## Sus scrofa SAR1B (Small COPII coat GTPase SAR1B) [Q5PYH3]

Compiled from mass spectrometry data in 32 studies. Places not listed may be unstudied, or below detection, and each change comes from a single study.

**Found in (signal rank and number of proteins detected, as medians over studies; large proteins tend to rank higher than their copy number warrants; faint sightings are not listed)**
pancreatic ductal organoids | rank 310 of 8300 (1 study)
duodenum | rank 270 of 3500 (1 study)
jejunum | rank 280 of 3500 (1 study)
proximal colon | rank 380 of 3500 (1 study)
liver | rank 470 of 3700 (2 studies, 460 to 480)
biceps femoris muscle | rank 240 of 910 (1 study)
triceps brachii muscle | rank 250 of 950 (1 study)
cecum | rank 530 of 3500 (1 study)
heart left ventricle | rank 560 of 3500 (1 study)
liver | rank 420 of 1500 (1 study)
distal colon | rank 630 of 3200 (1 study)
skeletal muscle | rank 490 of 1800 (4 studies, 390 to 850)
longissimus dorsi muscle | rank 860 of 5100 (1 study)
jejunum | rank 450 of 1300 (1 study)
skeletal muscle (thigh) | rank 580 of 1700 (1 study)
skeletal muscle (upper arm) | rank 620 of 1600 (1 study)
stomach pylorus | rank 900 of 3000 (1 study)
jejunum (Sus scrofa domesticus with Porcine epidemic diarrhea virus) | rank 640 of 1300 (1 study)
pancreas | rank 1500 of 6500 (2 studies, 1300 to 1800)
lung | rank 1400 of 4600 (1 study)
ileum | rank 1200 of 3300 (1 study)
caudate nucleus | rank 1600 of 5100 (1 study)
fermented sausage (Sus scrofa with Lactococcus lactis) | rank 1000 of 1900 (1 study)
vocal fold | rank 930 of 1600 (1 study)
heart | rank 1200 of 2000 (2 studies, 820 to 1500)
stomach fundus | rank 1300 of 2400 (1 study)
WSL cells | rank 1600 of 3300 (2 studies, 1500 to 1700)
right ventricle | rank 2000 of 5000 (1 study)
left atrium | rank 2100 of 5200 (1 study)
adenohypophysis | rank 1500 of 2600 (1 study)
peripheral blood mononuclear cells | rank 1600 of 2800 (1 study)
cerebral cortex | rank 2000 of 4600 (1 study)
kidney | rank 1700 of 3300 (1 study)
left ventricle | rank 2200 of 5000 (1 study)
right atrium | rank 2300 of 5200 (1 study)
lung lower lobe | rank 1900 of 3200 (1 study)
pituitary gland | rank 2900 of 6400 (1 study)
lung upper lobe | rank 2000 of 2900 (1 study)
anterior pituitary cells | rank 3300 of 6400 (1 study)
granulosa cells | rank 2900 of 4300 (1 study)
lung | rank 3500 of 6100 (1 study)
endometrium | rank 3300 of 5100 (1 study)

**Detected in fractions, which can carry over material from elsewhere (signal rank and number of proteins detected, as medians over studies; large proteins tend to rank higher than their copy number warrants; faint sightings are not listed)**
liver, microsomes | rank 140 of 1000 (2 studies, 51 to 240)
liver, cytosol | rank 260 of 1300 (1 study)
kidney, cytosol | rank 300 of 1600 (1 study)

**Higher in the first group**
6 months vs 0 months old, large-body Lijiang pigs [longissimus dorsi muscle of large-body Lijiang pigs]: 3.3× (n=3)
6 months vs 0 months old, small-body Lijiang pigs [longissimus dorsi muscle of small-body Lijiang pigs]: 2.1× (n=3)

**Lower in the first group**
PEDV infection vs uninfected control [jejunum of 7-day-old piglets]: 1.6× (n=7)